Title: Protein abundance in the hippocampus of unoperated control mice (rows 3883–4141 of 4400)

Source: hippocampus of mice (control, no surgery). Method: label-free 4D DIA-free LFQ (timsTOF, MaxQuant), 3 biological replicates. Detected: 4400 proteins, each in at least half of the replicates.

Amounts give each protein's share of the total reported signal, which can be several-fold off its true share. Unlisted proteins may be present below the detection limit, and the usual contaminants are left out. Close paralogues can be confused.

3883. Etnk1 Ethanolamine kinase 1 | 6.3 ppm, detected in 2 of 3
3884. Yipf5 Protein YIPF5 | 6.2 ppm
3885. Pik3c2a Phosphatidylinositol 4-phosphate 3-kinase C2 domain-containing subunit alpha | 6.2 ppm
3886. Rps6kb1 Ribosomal protein S6 kinase beta-1 | 6.2 ppm, detected in 2 of 3
3887. Map4k5 Mitogen-activated protein kinase kinase kinase kinase 5 | 6.2 ppm
3888. Rps6kc1 Ribosomal protein S6 kinase delta-1 | 6.2 ppm
3889. Smarce1 SWI/SNF-related matrix-associated actin-dependent regulator of chromatin subfamily E member 1 | 6.2 ppm
3890. Saraf Store-operated calcium entry-associated regulatory factor | 6.2 ppm
3891. Hikeshi Protein Hikeshi | 6.2 ppm
3892. Ggact Gamma-glutamylaminecyclotransferase | 6.2 ppm
3893. Cert1 Ceramide transfer protein | 6.2 ppm
3894. Nsun2 RNA cytosine C(5)-methyltransferase NSUN2 | 6.2 ppm
3895. Camlg Guided entry of tail-anchored proteins factor CAMLG | 6.1 ppm
3896. Pitpnm3 Membrane-associated phosphatidylinositol transfer protein 3 | 6.1 ppm
3897. Pisd Phosphatidylserine decarboxylase proenzyme, mitochondrial | 6.1 ppm
3898. Sdk2 Protein sidekick-2 | 6.1 ppm
3899. Pcid2 PCI domain-containing protein 2 | 6.1 ppm
3900. Usp39 Ubiquitin carboxyl-terminal hydrolase 39 | 6.1 ppm
3901. Slc25a24 Mitochondrial adenyl nucleotide antiporter SLC25A24 | 6.1 ppm
3902. Arpp21 cAMP-regulated phosphoprotein 21 | 6.1 ppm
3903. Stx17 Syntaxin-17 | 6 ppm
3904. Cbx1 Chromobox protein homolog 1 | 6 ppm, detected in 2 of 3
3905. Nacad NAC-alpha domain-containing protein 1 | 6 ppm
3906. Vps8 Vacuolar protein sorting-associated protein 8 homolog | 6 ppm
3907. Psen1 Presenilin-1 | 6 ppm, detected in 2 of 3
3908. Dyrk1a Dual specificity tyrosine-phosphorylation-regulated kinase 1A | 6 ppm
3909. Arrb2 Beta-arrestin-2 | 6 ppm
3910. Nsdhl Sterol-4-alpha-carboxylate 3-dehydrogenase, decarboxylating | 6 ppm
3911. Cers2 Ceramide synthase 2 | 6 ppm
3912. Ppp1r14c Protein phosphatase 1 regulatory subunit 14C | 6 ppm, detected in 2 of 3
3913. Tgfbrap1 Transforming growth factor-beta receptor-associated protein 1 | 5.9 ppm
3914. Cog7 Conserved oligomeric Golgi complex subunit 7 | 5.9 ppm
3915. Trhde Thyrotropin-releasing hormone-degrading ectoenzyme | 5.9 ppm
3916. Tinagl1 Tubulointerstitial nephritis antigen-like | 5.9 ppm
3917. Ctu2 Cytoplasmic tRNA 2-thiolation protein 2 | 5.9 ppm
3918. Rbm10 RNA-binding protein 10 | 5.9 ppm
3919. Commd9 COMM domain-containing protein 9 | 5.8 ppm
3920. Rnf126 E3 ubiquitin-protein ligase RNF126 | 5.8 ppm, detected in 2 of 3
3921. Pars2 Probable proline--tRNA ligase, mitochondrial | 5.8 ppm
3922. Nup35 Nucleoporin NUP35 | 5.8 ppm, detected in 2 of 3
3923. Ip6k1 Inositol hexakisphosphate kinase 1 | 5.8 ppm
3924. Rpap3 RNA polymerase II-associated protein 3 | 5.8 ppm
3925. Tma7 Translation machinery-associated protein 7 | 5.8 ppm
3926. Sco1 Protein SCO1 homolog, mitochondrial | 5.8 ppm
3927. Cntn4 Contactin-4 | 5.8 ppm
3928. Abca5 Cholesterol transporter ABCA5 | 5.8 ppm
3929. Sec23b Protein transport protein Sec23B | 5.8 ppm
3930. Pelo Protein pelota homolog | 5.7 ppm
3931. Dennd5b DENN domain-containing protein 5B | 5.7 ppm
3932. Dnajc10 DnaJ homolog subfamily C member 10 | 5.7 ppm
3933. Timmdc1 Complex I assembly factor TIMMDC1, mitochondrial | 5.7 ppm
3934. Fn1 Fibronectin | 5.7 ppm
3935. Scn3b Sodium channel regulatory subunit beta-3 | 5.7 ppm, detected in 2 of 3
3936. Tspyl4 Testis-specific Y-encoded-like protein 4 | 5.7 ppm, detected in 2 of 3
3937. Cstf3 Cleavage stimulation factor subunit 3 | 5.7 ppm
3938. Q9CYI0 Protein Njmu-R1 | 5.7 ppm, detected in 2 of 3
3939. As3mt Arsenite methyltransferase | 5.7 ppm
3940. Serpina3n/Serpina3g Serine protease inhibitor A3N | 5.7 ppm
3941. Lama2 Laminin subunit alpha-2 | 5.7 ppm
3942. Prrc1 Protein PRRC1 | 5.6 ppm
3943. Cfh Complement factor H | 5.6 ppm, detected in 2 of 3
3944. Pip4p1 Type 1 phosphatidylinositol 4,5-bisphosphate 4-phosphatase | 5.6 ppm, detected in 2 of 3
3945. Sash1 SAM and SH3 domain-containing protein 1 | 5.6 ppm
3946. Abcb10 ATP-binding cassette sub-family B member 10, mitochondrial | 5.6 ppm
3947. Dnal1 Dynein axonemal light chain 1 | 5.6 ppm
3948. Cnpy4 Protein canopy homolog 4 | 5.6 ppm
3949. Irs2 Insulin receptor substrate 2 | 5.6 ppm
3950. Hspa12b Heat shock 70 kDa protein 12B | 5.6 ppm
3951. Gstt3 Glutathione S-transferase theta-3 | 5.6 ppm
3952. Plekha1 Pleckstrin homology domain-containing family A member 1 | 5.6 ppm, detected in 2 of 3
3953. Rprd1b Regulation of nuclear pre-mRNA domain-containing protein 1B | 5.5 ppm
3954. Tmem201 Transmembrane protein 201 | 5.5 ppm
3955. Stom Stomatin | 5.5 ppm, detected in 2 of 3
3956. Gpr162 Probable G-protein coupled receptor 162 | 5.5 ppm
3957. Sv2c Synaptic vesicle glycoprotein 2C | 5.5 ppm
3958. Galnt17 Polypeptide N-acetylgalactosaminyltransferase 17 | 5.5 ppm
3959. Pir Pirin | 5.5 ppm
3960. Gigyf2 GRB10-interacting GYF protein 2 | 5.5 ppm
3961. Grn Progranulin | 5.5 ppm
3962. Scamp2 Secretory carrier-associated membrane protein 2 | 5.4 ppm, detected in 2 of 3
3963. Slc12a9 Solute carrier family 12 member 9 | 5.4 ppm
3964. Insr Insulin receptor | 5.4 ppm
3965. Rnf11 RING finger protein 11 | 5.4 ppm, detected in 2 of 3
3966. Cpne3 Copine-3 | 5.4 ppm
3967. Pnck Calcium/calmodulin-dependent protein kinase type 1B | 5.4 ppm, detected in 2 of 3
3968. Ankle2 Ankyrin repeat and LEM domain-containing protein 2 | 5.4 ppm
3969. Mrps24 Small ribosomal subunit protein uS3m | 5.4 ppm
3970. Faf1 FAS-associated factor 1 | 5.4 ppm, detected in 2 of 3
3971. Fam13c Protein FAM13C | 5.3 ppm
3972. Snx7 Sorting nexin-7 | 5.3 ppm
3973. Mbd3 Methyl-CpG-binding domain protein 3 | 5.3 ppm
3974. Bltp1 Bridge-like lipid transfer protein family member 1 | 5.3 ppm
3975. Casp3 Caspase-3 | 5.3 ppm, detected in 2 of 3
3976. Clec16a Protein CLEC16A | 5.3 ppm
3977. Sec11a Signal peptidase complex catalytic subunit SEC11A | 5.3 ppm
3978. Erlin1 Erlin-1 | 5.3 ppm
3979. Wrnip1 ATPase WRNIP1 | 5.3 ppm
3980. Tmem126a Transmembrane protein 126A | 5.3 ppm, detected in 2 of 3
3981. Wdr45 WD repeat domain phosphoinositide-interacting protein 4 | 5.3 ppm
3982. Rundc3b RUN domain-containing protein 3B | 5.2 ppm
3983. Rnf170 E3 ubiquitin-protein ligase RNF170 | 5.2 ppm
3984. Pcyt1a/Pcyt1b Choline-phosphate cytidylyltransferase A | 5.2 ppm, detected in 2 of 3
3985. Gstt1 Glutathione S-transferase theta-1 | 5.2 ppm
3986. Kctd8 BTB/POZ domain-containing protein KCTD8 | 5.2 ppm, detected in 2 of 3
3987. Dtx3 Probable E3 ubiquitin-protein ligase DTX3 | 5.2 ppm
3988. Maea E3 ubiquitin-protein transferase MAEA | 5.2 ppm
3989. Scoc Short coiled-coil protein | 5.2 ppm, detected in 2 of 3
3990. Pde8b High affinity cAMP-specific and IBMX-insensitive 3',5'-cyclic phosphodiesterase 8B | 5.2 ppm
3991. Entpd1 Ectonucleoside triphosphate diphosphohydrolase 1 | 5.2 ppm, detected in 2 of 3
3992. Ppp1r3f Protein phosphatase 1 regulatory subunit 3F | 5.2 ppm
3993. Polr2b DNA-directed RNA polymerase II subunit RPB2 | 5.1 ppm
3994. Rmnd5a E3 ubiquitin-protein ligase RMND5A | 5.1 ppm
3995. Dars2 Aspartate--tRNA ligase, mitochondrial | 5.1 ppm
3996. Uprt Uracil phosphoribosyltransferase homolog | 5.1 ppm
3997. Zbtb18 Zinc finger and BTB domain-containing protein 18 | 5.1 ppm, detected in 2 of 3
3998. Nudt16l1 Tudor-interacting repair regulator protein | 5.1 ppm
3999. Zbtb20 Zinc finger and BTB domain-containing protein 20 | 5.1 ppm
4000. Ssh2 Protein phosphatase Slingshot homolog 2 | 5.1 ppm
4001. Abhd17c Alpha/beta hydrolase domain-containing protein 17C | 5.1 ppm
4002. Nup107 Nuclear pore complex protein Nup107 | 5.1 ppm
4003. Lmtk2 Serine/threonine-protein kinase LMTK2 | 5.1 ppm
4004. Sema4a Semaphorin-4A | 5 ppm
4005. Nrip2 Nuclear receptor-interacting protein 2 | 5 ppm, detected in 2 of 3
4006. Scg3 Secretogranin-3 | 5 ppm
4007. Svop Synaptic vesicle 2-related protein | 5 ppm
4008. Fhip1b FHF complex subunit HOOK-interacting protein 1B | 5 ppm
4009. Golph3 Golgi phosphoprotein 3 | 5 ppm, detected in 2 of 3
4010. Lims1 LIM and senescent cell antigen-like-containing domain protein 1 | 5 ppm
4011. Mfge8 Lactadherin | 5 ppm
4012. Tex2 Testis-expressed protein 2 | 5 ppm
4013. Nudcd2 NudC domain-containing protein 2 | 5 ppm, detected in 2 of 3
4014. Yme1l1 ATP-dependent zinc metalloprotease YME1L1 | 5 ppm
4015. Robo1 Roundabout homolog 1 | 5 ppm
4016. P33monox Putative monooxygenase p33MONOX | 5 ppm
4017. Tmem132a Transmembrane protein 132A | 4.9 ppm, detected in 2 of 3
4018. Lmcd1 LIM and cysteine-rich domains protein 1 | 4.9 ppm, detected in 2 of 3
4019. Hexim1 Protein HEXIM1 | 4.9 ppm
4020. Nucb2 Nucleobindin-2 | 4.9 ppm
4021. Stau2 Double-stranded RNA-binding protein Staufen homolog 2 | 4.9 ppm
4022. Pla2g7 Platelet-activating factor acetylhydrolase | 4.9 ppm
4023. Vps41 Vacuolar protein sorting-associated protein 41 homolog | 4.9 ppm
4024. Mta1 Metastasis-associated protein MTA1 | 4.9 ppm, detected in 2 of 3
4025. Enpp4/Enpp7 Bis(5'-adenosyl)-triphosphatase enpp4 | 4.9 ppm
4026. Mrps6 Small ribosomal subunit protein bS6m | 4.9 ppm, detected in 2 of 3
4027. Cutc Copper homeostasis protein cutC homolog | 4.8 ppm
4028. Itgb2 Integrin beta-2 | 4.8 ppm
4029. Sestd1 SEC14 domain and spectrin repeat-containing protein 1 | 4.8 ppm
4030. Stx5 Syntaxin-5 | 4.8 ppm
4031. Mrpl40 Large ribosomal subunit protein mL40 | 4.8 ppm
4032. Unc5c Netrin receptor UNC5C | 4.8 ppm
4033. Srsf6 Serine/arginine-rich splicing factor 6 | 4.8 ppm
4034. Plxnc1 Plexin-C1 | 4.8 ppm
4035. Nup210 Nuclear pore membrane glycoprotein 210 | 4.8 ppm
4036. Pcbd2 Pterin-4-alpha-carbinolamine dehydratase 2 | 4.7 ppm
4037. Pnkd Probable thioesterase PNKD | 4.7 ppm
4038. Otud7a OTU domain-containing protein 7A | 4.7 ppm
4039. Vkorc1l1 Vitamin K epoxide reductase complex subunit 1-like protein 1 | 4.7 ppm, detected in 2 of 3
4040. Spast Spastin | 4.7 ppm, detected in 2 of 3
4041. Arhgap33 Rho GTPase-activating protein 33 | 4.7 ppm
4042. Suox Sulfite oxidase, mitochondrial | 4.7 ppm
4043. Igsf9b Protein turtle homolog B | 4.7 ppm
4044. Plekha6 Pleckstrin homology domain-containing family A member 6 | 4.7 ppm
4045. Tbc1d10a TBC1 domain family member 10A | 4.6 ppm
4046. Tenm1 Teneurin-1 | 4.6 ppm
4047. Mrpl23 Large ribosomal subunit protein uL23m | 4.6 ppm, detected in 2 of 3
4048. Cpeb4 Cytoplasmic polyadenylation element-binding protein 4 | 4.6 ppm, detected in 2 of 3
4049. Spata2 Spermatogenesis-associated protein 2 | 4.6 ppm
4050. Cdk17 Cyclin-dependent kinase 17 | 4.6 ppm
4051. Neto1 Neuropilin and tolloid-like protein 1 | 4.6 ppm
4052. C9orf72 Guanine nucleotide exchange factor C9orf72 homolog | 4.6 ppm
4053. Ttc5 Tetratricopeptide repeat protein 5 | 4.6 ppm, detected in 2 of 3
4054. Itch E3 ubiquitin-protein ligase Itchy | 4.6 ppm
4055. Nub1 NEDD8 ultimate buster 1 | 4.6 ppm
4056. Agtpbp1 Cytosolic carboxypeptidase 1 | 4.5 ppm
4057. Pygl Glycogen phosphorylase, liver form | 4.5 ppm
4058. Krt18 Keratin, type I cytoskeletal 18 | 4.5 ppm
4059. Prpf40a Pre-mRNA-processing factor 40 homolog A | 4.5 ppm
4060. Ppp4r2 Serine/threonine-protein phosphatase 4 regulatory subunit 2 | 4.5 ppm
4061. Adcyap1r1 Pituitary adenylate cyclase-activating polypeptide type I receptor | 4.5 ppm, detected in 2 of 3
4062. Gatb Glutamyl-tRNA(Gln) amidotransferase subunit B, mitochondrial | 4.5 ppm
4063. Ubap1 Ubiquitin-associated protein 1 | 4.5 ppm
4064. Gnpat Dihydroxyacetone phosphate acyltransferase | 4.5 ppm
4065. Pigk GPI-anchor transamidase | 4.5 ppm, detected in 2 of 3
4066. Myl6b Myosin light chain 6B | 4.5 ppm, detected in 2 of 3
4067. Slc38a1 Sodium-coupled neutral amino acid symporter 1 | 4.4 ppm, detected in 2 of 3
4068. Ano10 Anoctamin-10 | 4.4 ppm, detected in 2 of 3
4069. Cnot7 CCR4-NOT transcription complex subunit 7 | 4.4 ppm, detected in 2 of 3
4070. Lpar1 Lysophosphatidic acid receptor 1 | 4.4 ppm, detected in 2 of 3
4071. Rap2c Ras-related protein Rap-2c | 4.4 ppm, detected in 2 of 3
4072. Rgma Repulsive guidance molecule A | 4.4 ppm, detected in 2 of 3
4073. Tprkb EKC/KEOPS complex subunit Tprkb | 4.4 ppm
4074. Chat Choline O-acetyltransferase | 4.4 ppm
4075. Vps37a Vacuolar protein sorting-associated protein 37A | 4.4 ppm
4076. Anapc5 Anaphase-promoting complex subunit 5 | 4.4 ppm
4077. Thbs4 Thrombospondin-4 | 4.4 ppm
4078. Nup54 Nuclear pore complex protein Nup54 | 4.4 ppm, detected in 2 of 3
4079. Ugt8 2-hydroxyacylsphingosine 1-beta-galactosyltransferase | 4.4 ppm
4080. Slc20a2 Sodium-dependent phosphate transporter 2 | 4.3 ppm
4081. Kcnj6/Kcnj5 G protein-activated inward rectifier potassium channel 2 | 4.3 ppm
4082. Enpp2 Autotaxin | 4.3 ppm
4083. Slit1 Slit homolog 1 protein | 4.3 ppm
4084. Mrpl32 Large ribosomal subunit protein bL32m | 4.3 ppm, detected in 2 of 3
4085. Larp6 La-related protein 6 | 4.3 ppm
4086. Fam98a Protein FAM98A | 4.3 ppm, detected in 2 of 3
4087. Stambp STAM-binding protein | 4.3 ppm, detected in 2 of 3
4088. Commd1 COMM domain-containing protein 1 | 4.2 ppm
4089. Tmed5 Transmembrane emp24 domain-containing protein 5 | 4.2 ppm
4090. Phospho1 Phosphoethanolamine/phosphocholine phosphatase | 4.2 ppm
4091. Npepl1 Probable aminopeptidase NPEPL1 | 4.2 ppm, detected in 2 of 3
4092. Tpbg Trophoblast glycoprotein | 4.2 ppm
4093. Lrfn5 Leucine-rich repeat and fibronectin type-III domain-containing protein 5 | 4.2 ppm
4094. Mfap1b/Mfap1a Microfibrillar-associated protein 1B | 4.2 ppm
4095. Dcaf8 DDB1- and CUL4-associated factor 8 | 4.2 ppm
4096. Rbm15 RNA-binding protein 15 | 4.2 ppm
4097. Ciao2b Cytosolic iron-sulfur assembly component 2B | 4.2 ppm
4098. Ptprf Receptor-type tyrosine-protein phosphatase F | 4.2 ppm
4099. Cep97 Centrosomal protein of 97 kDa | 4.2 ppm
4100. Camta2 Calmodulin-binding transcription activator 2 | 4.1 ppm
4101. Lrrc8b Volume-regulated anion channel subunit LRRC8B | 4.1 ppm
4102. Odr4 Protein odr-4 homolog | 4.1 ppm
4103. Nasp Nuclear autoantigenic sperm protein | 4.1 ppm
4104. Arhgef18 Rho guanine nucleotide exchange factor 18 | 4.1 ppm, detected in 2 of 3
4105. Mzt2 Mitotic-spindle organizing protein 2 | 4.1 ppm, detected in 2 of 3
4106. Prrc2b Protein PRRC2B | 4.1 ppm
4107. Epg5 Ectopic P granules protein 5 homolog | 4.1 ppm
4108. Lhfpl4 LHFPL tetraspan subfamily member 4 protein | 4.1 ppm
4109. Hecw1 E3 ubiquitin-protein ligase HECW1 | 4.1 ppm
4110. Mapk14 Mitogen-activated protein kinase 14 | 4 ppm
4111. P2rx7 P2X purinoceptor 7 | 4 ppm
4112. Samhd1 Deoxynucleoside triphosphate triphosphohydrolase SAMHD1 | 4 ppm, detected in 2 of 3
4113. Bag3 BAG family molecular chaperone regulator 3 | 4 ppm
4114. Mrpl14 Large ribosomal subunit protein uL14m | 4 ppm
4115. Nars2 Asparaginyl-tRNA synthetase | 4 ppm
4116. Mrps35 Small ribosomal subunit protein mS35 | 4 ppm, detected in 2 of 3
4117. Map2k5 Dual specificity mitogen-activated protein kinase kinase 5 | 4 ppm
4118. Arhgef10 Rho guanine nucleotide exchange factor 10 | 4 ppm
4119. Mrpl22 Large ribosomal subunit protein uL22m | 4 ppm
4120. Hace1 E3 ubiquitin-protein ligase HACE1 | 4 ppm
4121. Hdgfl2 Hepatoma-derived growth factor-related protein 2 | 4 ppm, detected in 2 of 3
4122. Scyl1 N-terminal kinase-like protein | 3.9 ppm
4123. Gas2 Growth arrest-specific protein 2 | 3.9 ppm
4124. Dnajb5 DnaJ homolog subfamily B member 5 | 3.9 ppm
4125. Qrich1 Transcriptional regulator QRICH1 | 3.9 ppm
4126. Mrps5 Small ribosomal subunit protein uS5m | 3.9 ppm, detected in 2 of 3
4127. Ptrhd1 Putative peptidyl-tRNA hydrolase PTRHD1 | 3.9 ppm, detected in 2 of 3
4128. Q9CPS8 Small membrane A-kinase anchor protein | 3.9 ppm
4129. Rit2 GTP-binding protein Rit2 | 3.9 ppm, detected in 2 of 3
4130. Nkiras1 NF-kappa-B inhibitor-interacting Ras-like protein 1 | 3.9 ppm, detected in 2 of 3
4131. Wdr59 GATOR2 complex protein WDR59 | 3.9 ppm
4132. Sec61a1 Protein transport protein Sec61 subunit alpha isoform 1 | 3.9 ppm, detected in 2 of 3
4133. Bnip3 BCL2/adenovirus E1B 19 kDa protein-interacting protein 3 | 3.9 ppm, detected in 2 of 3
4134. Tatdn1 Deoxyribonuclease TATDN1 | 3.9 ppm, detected in 2 of 3
4135. Ranbp10 Ran-binding protein 10 | 3.9 ppm
4136. Prmt3 Protein arginine N-methyltransferase 3 | 3.9 ppm
4137. Rfk Riboflavin kinase | 3.9 ppm
4138. Agbl4 Cytosolic carboxypeptidase 6 | 3.9 ppm, detected in 2 of 3
4139. Arxes2/Arxes1 Adipocyte-related X-chromosome expressed sequence 2 | 3.9 ppm
4140. Tbc1d13 TBC1 domain family member 13 | 3.9 ppm
4141. Nubp1 Cytosolic Fe-S cluster assembly factor NUBP1 | 3.8 ppm, detected in 2 of 3